# ECM1, Extracellular matrix protein 1, Macaca mulatta

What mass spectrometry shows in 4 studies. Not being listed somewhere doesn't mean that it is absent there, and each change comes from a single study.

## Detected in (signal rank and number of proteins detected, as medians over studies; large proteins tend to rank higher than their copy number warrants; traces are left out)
cerebrospinal fluid: no. 78 of 750 (1 study)
femoral vein: no. 660 of 3300 (1 study)
skin of back: no. 1200 of 5300 (1 study)
aortic arch: no. 1500 of 4800 (1 study)
uterus: no. 1700 of 4800 (1 study)
facial skin: no. 1500 of 3400 (1 study)
femoral artery: no. 1700 of 3500 (1 study)
carotid artery: no. 1900 of 4500 (1 study)
cecum: no. 2400 of 6500 (1 study)
lung: no. 2800 of 6200 (1 study)
ileocecum: no. 2600 of 5300 (1 study)
liver: no. 2700 of 4900 (1 study)
thyroid gland: no. 2900 of 5000 (1 study)
kidney: no. 3200 of 5900 (1 study)
adrenal gland: no. 3800 of 7100 (1 study)
stomach: no. 3900 of 6600 (1 study)

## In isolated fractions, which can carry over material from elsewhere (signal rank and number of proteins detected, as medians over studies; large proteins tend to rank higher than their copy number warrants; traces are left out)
amniotic fluid, depleted of abundant proteins: no. 73 of 1300 (1 study)
blood plasma, depleted of abundant proteins: no. 65 of 300 (1 study)

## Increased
lung of female rhesus macaques; elderly (23-27 years) vs juvenile (3 years): 2× (n=4)
ovary of female rhesus macaques; elderly (23-27 years) vs juvenile (3 years): 2.7× (n=4)